Sus scrofa A0A5G2RE84, PDZ domain-containing protein

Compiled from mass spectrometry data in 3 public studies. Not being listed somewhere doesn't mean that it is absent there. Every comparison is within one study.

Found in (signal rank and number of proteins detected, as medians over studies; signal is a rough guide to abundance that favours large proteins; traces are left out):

• cecum — no. 380 of 3500 (1 study)
• proximal colon — no. 810 of 3500 (1 study)
• IPEC-J2 cells — no. 810 of 2000 (1 study)
• IPEC-J2 cells (Sus scrofa with Salmonella enterica) — no. 950 of 2100 (1 study)
• breast — no. 1100 of 2200 (1 study)
• ileum — no. 1600 of 3300 (1 study)